# Cerebral cortex proteome of 10-day-old Pex2 knockout versus control mice

PEX2 is a peroxisomal membrane protein required for importing enzymes into peroxisomes, and mice lacking it are a model of Zellweger syndrome. Cerebral cortex from 10-day-old knockout pups was compared with cortex from littermates carrying one or two intact Pex2 copies.

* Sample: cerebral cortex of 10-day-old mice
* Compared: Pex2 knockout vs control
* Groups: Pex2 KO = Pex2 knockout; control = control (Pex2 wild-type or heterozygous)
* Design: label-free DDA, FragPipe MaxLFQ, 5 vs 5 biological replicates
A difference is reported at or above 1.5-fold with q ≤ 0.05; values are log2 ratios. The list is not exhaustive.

Of 3556 proteins compared, 35 were higher and 40 lower in “Pex2 KO” than in “control”.

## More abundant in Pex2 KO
Alpha-fetoprotein (Afp): +2.4, 5/5 agree, q=0.0007; Myeloid leukemia factor 2 (Mlf2): +2.3, 5/5 agree, q=1e-06; SEC14-like protein 1 (Sec14l1): +1.3, 5/5 agree, q=0.0007; Small nuclear ribonucleoprotein Sm D1 (Snrpd1): +1.2, 5/5 agree, q=0.002; Catalase (Cat): +1.2, 5/5 agree, q=1e-06; Hydroxymethylglutaryl-CoA synthase, mitochondrial (Hmgcs2): +1.1, 5/5 agree, q=0.01; Lanosterol synthase (Lss): +1.1, 5/5 agree, q=5e-05; Chromosome alignment-maintaining phosphoprotein 1 (Champ1): +1.0, 4/4 agree, q=0.001; Non-selective voltage-gated ion channel VDAC3 (Vdac3): +1.0, 5/5 agree, q=6e-05; Cold-inducible RNA-binding protein (Cirbp): +1.0, 5/5 agree, q=0.0001; Small ribosomal subunit protein uS12 (Rps23): +0.9, 5/5 agree, q=0.004; Fatty acyl-CoA reductase 1 (Far1): +0.9, 5/5 agree, q=1e-05; Fatty acid CoA ligase Acsl3 (Acsl3): +0.9, 5/5 agree, q=1e-05; Ras-related protein Rab-12 (Rab12): +0.8, 5/5 agree, q=0.0007; NADH dehydrogenase [ubiquinone] 1 alpha subcomplex subunit 8 (Ndufa8): +0.8, 5/5 agree, q=0.03; Small nuclear ribonucleoprotein E (Snrpe): +0.8, 5/5 agree, q=0.0003; Guanine nucleotide-binding protein G(I)/G(S)/G(O) subunit gamma-3 (Gng3): +0.8, 4/4 agree, q=0.02; Solute carrier family 2, facilitated glucose transporter member 1 (Slc2a1): +0.8, 3/3 agree, q=0.007.
Pleiotropic regulator 1 (Plrg1): +0.8, 5/5 agree, q=0.02; Large ribosomal subunit protein eL27 (Rpl27): +0.8, 5/5 agree, q=0.004; Farnesyl pyrophosphate synthase (Fdps): +0.8, 5/5 agree, q=0.0009; Copper chaperone for superoxide dismutase (Ccs): +0.7, 5/5 agree, q=0.004; RNA-binding protein 3 (Rbm3): +0.7, 5/5 agree, q=0.001; Acetyl-CoA acetyltransferase, cytosolic (Acat2): +0.7, 5/5 agree, q=0.0009; Long-chain-fatty-acid--CoA ligase 4 (Acsl4): +0.6, 5/5 agree, q=0.0005; Transcription factor 4 (Tcf4): +0.6, 5/5 agree, q=0.05; Peroxisomal membrane protein PEX14 (Pex14): +0.6, 5/5 agree, q=0.0002; Histone H2B type 2-E (H2bc21): +0.6, 5/5 agree, q=0.0006; Large ribosomal subunit protein eL33 (Rpl35a): +0.6, 5/5 agree, q=0.009; Core histone macro-H2A.2 (Macroh2a2): +0.6, 5/5 agree, q=0.002; Kininogen-1 (Kng1): +0.6, 5/5 agree, q=0.02; Heterogeneous nuclear ribonucleoprotein A0 (Hnrnpa0): +0.6, 5/5 agree, q=0.002; Neuronal migration protein doublecortin (Dcx): +0.6, 5/5 agree, q=0.02; Lysine-specific histone demethylase 1A (Kdm1a): +0.6, 4/4 agree, q=0.02; Caspase-3 (Casp3): +0.6, 5/5 agree, q=0.003.

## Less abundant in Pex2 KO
Myelin basic protein (Mbp): -2.3, 5/5 agree, q=0.002; Peroxisomal multifunctional enzyme type 2 (Hsd17b4): -2.1, 5/5 agree, q=6e-08; E3 ubiquitin-protein ligase Itchy (Itch): -2.0, 3/3 agree, q=0.004; Sterol carrier protein 2 (Scp2): -1.8, 5/5 agree, q=2e-08; Myelin proteolipid protein (Plp1): -1.5, 3/3 agree, q=0.01; Peroxisomal acyl-coenzyme A oxidase 1 (Acox1): -1.3, 5/5 agree, q=7e-06; Breast carcinoma-amplified sequence 1 homolog (Bcas1): -1.2, 5/5 agree, q=0.009; 2',3'-cyclic-nucleotide 3'-phosphodiesterase (Cnp): -1.2, 5/5 agree, q=0.0008; Serpin H1 (Serpinh1): -1.0, 5/5 agree, q=2e-05; Alkyldihydroxyacetonephosphate synthase, peroxisomal (Agps): -1.0, 5/5 agree, q=0.001; Apolipoprotein A-I (Apoa1): -1.0, 5/5 agree, q=0.0009; Neurofilament heavy polypeptide (Nefh): -1.0, 5/5 agree, q=0.006; Hydroxysteroid dehydrogenase-like protein 2 (Hsdl2): -1.0, 5/5 agree, q=0.0006; Complement C3 (C3): -0.9, 5/5 agree, q=0.002; Pregnancy zone protein (Pzp): -0.8, 4/4 agree, q=0.003; Fibrinogen beta chain (Fgb): -0.8, 4/4 agree, q=0.05; NAD-dependent protein deacetylase sirtuin-2 (Sirt2): -0.8, 5/5 agree, q=0.001; Contactin-associated protein 1 (Cntnap1): -0.7, 4/4 agree, q=0.02; Carbonic anhydrase-related protein (Ca8): -0.7, 2/2 agree, q=0.03.
Retinaldehyde-binding protein 1 (Rlbp1): -0.7, 5/5 agree, q=0.001; Excitatory amino acid transporter 2 (Slc1a2): -0.7, 5/5 agree, q=0.01; Neuritin (Nrn1): -0.7, 4/4 agree, q=0.009; Annexin A6 (Anxa6): -0.7, 5/5 agree, q=1e-05; A-kinase anchor protein SPHKAP (Sphkap): -0.7, 5/5 agree, q=0.0006; Dynein light chain 1, cytoplasmic (Dynll1): -0.7, 5/5 agree, q=0.002; Carbonic anhydrase 2 (Ca2): -0.7, 5/5 agree, q=0.004; Albumin (Alb): -0.7, 5/5 agree, q=0.002; NADH dehydrogenase [ubiquinone] 1 alpha subcomplex assembly factor 2 (Ndufaf2): -0.7, 4/4 agree, q=0.003; Sortilin-related receptor (Sorl1): -0.7, 3/3 agree, q=0.005; Clusterin (Clu): -0.6, 5/5 agree, q=0.002; SEC14-like protein 2 (Sec14l2): -0.6, 5/5 agree, q=0.001; Hyaluronan and proteoglycan link protein 1 (Hapln1): -0.6, 5/5 agree, q=0.001; AMP deaminase 3 (Ampd3): -0.6, 5/5 agree, q=0.004; Cell cycle exit and neuronal differentiation protein 1 (Cend1): -0.6, 4/5 agree, q=0.05; Neuronal membrane glycoprotein M6-a (Gpm6a): -0.6, 4/5 agree, q=0.04; Peroxisomal biogenesis factor 19 (Pex19): -0.6, 5/5 agree, q=0.006; Sortilin (Sort1): -0.6, 5/5 agree, q=0.0005; CD9 antigen (Cd9): -0.6, 3/3 agree, q=0.02.
SPATS2-like protein (Spats2l): -0.6, 5/5 agree, q=0.009; Disks large-associated protein 2 (Dlgap2): -0.6, 5/5 agree, q=0.01.

Myelin and oligodendrocyte proteins (Mbp, Plp1, Cnp, Bcas1, Sirt2) are lower, as are the peroxisomal enzymes Hsd17b4, Scp2, Acox1 and Agps, whereas catalase and Pex14 are higher. Several cholesterol synthesis enzymes (Lss, Fdps, Acat2) are raised in the cortex. Lower complement, fibrinogen and albumin likely reflect blood and systemic changes.